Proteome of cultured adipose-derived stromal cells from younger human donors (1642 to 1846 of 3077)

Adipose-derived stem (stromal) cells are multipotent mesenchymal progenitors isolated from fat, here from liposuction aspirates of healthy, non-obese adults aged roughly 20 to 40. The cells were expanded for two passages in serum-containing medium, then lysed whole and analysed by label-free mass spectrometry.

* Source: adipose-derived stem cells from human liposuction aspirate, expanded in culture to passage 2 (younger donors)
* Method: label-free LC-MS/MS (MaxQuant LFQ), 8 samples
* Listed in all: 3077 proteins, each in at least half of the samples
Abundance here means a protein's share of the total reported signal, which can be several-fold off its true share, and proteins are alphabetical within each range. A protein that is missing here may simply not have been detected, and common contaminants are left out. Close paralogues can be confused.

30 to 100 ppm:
ADSS2; AHNAK2; ALG2; ALPL; ANKFY1; AP1M1; APEH; ASCC3; ATG3; ATP5MK.
ATP6V1C1; ATXN2L; B4GALT1; BCCIP; BLVRB; BMS1; C1orf198; CACNA2D1; CCDC124; CDC42BPB.
CDC42EP1; CDC42EP2; CEMIP; CHCHD2/CHCHD2P9; CHERP; CHORDC1; CKAP5; CNOT1; COPS5; COPS7A.
COPS8; CPPED1; CSTF2; CTBP1; CTHRC1; CTSC; CYB5A; DDR2; DDX27; DNAJB1.
DNAJC11; DRG1; DTYMK; ECI1; EDC4; EEF1E1; EIF2B2; EIF2B3; EMC1; EMC2.
ENDOD1; ERBIN; EXOSC4; FARP1; FBN1; FILIP1L; FIP1L1; FLOT1; GLUL; GOLT1B.
GPX4; HGS; HIBADH; HMGB3; HOOK3; HYPK; IFI30; ILVBL; IPO4; ITPA.
JPT2; LACTB; LAS1L; LETM1; LGALS3BP; LNPEP; LOXL2; LPXN; LSM1; LSM4.
LSM5; MAPK3; MAT2B; MBOAT7; MCAM; MICAL1; MOGS; MRPL2; MRPL21; MRPL41.
MTA1; MTDH; MTHFD1L; MTREX; NAA15; NAPG; NASP; NCAPG; NCEH1; NDUFA13.
NDUFA9; NDUFS2; NDUFS5; NIBAN1; NIFK; NIPSNAP1; NOP16; NRBP1; NSFL1C; NUP98.
OGA; PCNP; PDCD10; PDS5B; PEF1; PFAS; PGM2; PHF5A; PIN1; PIP4K2A.
PKN2; PLAA; PLIN2; POFUT2; POLDIP2; POLR2C; POLR2L; PON2; PPIF; PPP3R1.
PPP4C; PPP5C; PRKACB; PRKCA; PSMF1; PTPN1; PUM3; RAB31; RAB32; RANBP2.
RCC2; RMDN1; ROCK2; RP2; SCAMP1; SCRN1; SCUBE3; SEC23IP; SEL1L; SERPINB2.
SGTA; SH3BGRL; SH3KBP1; SHOC2; SLC12A4; SLC16A3; SLC7A5; SMARCA5; SMC4; SNAP23.
SNTB2; SNX1; SOAT1; SPPL2A; SPTLC1; SPTLC2; SRPK2; SRRM1; STAM2; STAT3.
STUB1; STXBP3; SUCLA2; SYNPO2; TBL2; TES; TGFB1; THOC3; TIMM8A; TLN2.
TNC; TP53BP1; TP53I3; TPBG; TRIOBP; TRIP12; TRIP13; TRIP6; TRPV2; UBA5.
UBA6; UBE2G2; UBTF; UBXN6; USP15; VPS4B; WDR43; XPOT; YAP1; YIF1A.
YIPF3; YKT6; YLPM1; ZMPSTE24; ZNF207.